## N-Formylglycine

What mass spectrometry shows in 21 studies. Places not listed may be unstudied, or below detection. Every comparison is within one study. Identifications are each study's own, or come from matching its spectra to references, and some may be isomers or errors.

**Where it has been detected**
• blood plasma (Homo sapiens) — 5 studies
• blood serum (Canis lupus familiaris) — 2 studies
• blood serum (Homo sapiens) — 2 studies
• feces (Homo sapiens) — 2 studies
• blood serum (Mus musculus) — 2 studies
• L1 larva (Caenorhabditis elegans) — 1 study
• brain (Danio rerio) — 1 study
• eye (Danio rerio) — 1 study
• fin (Danio rerio) — 1 study
• heart (Danio rerio) — 1 study
• intestine (Danio rerio) — 1 study
• liver (Danio rerio) — 1 study
• muscle (Danio rerio) — 1 study
• blood serum (Danio rerio) — 1 study
• urine (Homo sapiens) — 1 study
• IMR-90 cells (Homo sapiens) — 1 study
• liver (Mus musculus) — 1 study
• lung tumor-derived cell lines (Mus musculus) — 1 study
• dental plaque (microbial community with Homo sapiens) — 1 study

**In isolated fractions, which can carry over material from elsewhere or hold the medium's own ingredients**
• cultured cells, culture medium (Escherichia coli) — 1 study

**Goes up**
• L1 larvae of Caenorhabditis elegans overexpressing RSP-6; raga-1 RNAi vs empty vector RNAi, in RSP-6 overexpressing animals: 3.8-fold (n=3)

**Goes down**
• human feces; Crohn's disease vs healthy controls: 3.2-fold (n=27)